## psd – Phosphatidylserine decarboxylase proenzyme in Pseudomonas putida [Q88DB9]

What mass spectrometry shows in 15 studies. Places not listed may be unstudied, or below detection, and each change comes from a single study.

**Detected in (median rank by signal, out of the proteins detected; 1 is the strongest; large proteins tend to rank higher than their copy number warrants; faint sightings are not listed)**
  cultured cells — #1200 of 2000 (13 studies, middle half 900 to 1200)

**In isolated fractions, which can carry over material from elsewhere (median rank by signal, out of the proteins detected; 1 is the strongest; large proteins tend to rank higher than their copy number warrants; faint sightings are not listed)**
  cultured cells, membranes — #600 of 2400 (1 study)

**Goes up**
  engineered Pseudomonas putida KT2440 strain grown in M9 minimal medium | L-malate added to D-alanine vs D-alanine alone | 2.5-fold (n=3)
  Pseudomonas putida KT2440 CRISPRi strains engineered for isoprenol production | CRISPRi PP_0368+PP_0751+PP_0813 vs control strain | 2.1-fold (n=3)
  Pseudomonas putida KT2440 CRISPRi strains engineered for isoprenol production | CRISPRi PP_0368+PP_0751+PP_4189 vs control strain | 2-fold (n=3)
  Pseudomonas putida KT2440 CRISPRi strains engineered for isoprenol production | CRISPRi PP_0368+PP_0812+PP_0814 vs control strain | 1.9-fold (n=3)
  Pseudomonas putida KT2440 CRISPRi strains engineered for isoprenol production | CRISPRi PP_0812+PP_0813+PP_0814 vs control strain | 1.9-fold (n=3)
  Pseudomonas putida KT2440 CRISPRi strains engineered for isoprenol production | CRISPRi PP_0812+PP_0815+PP_4189 vs control strain | 1.8-fold (n=3)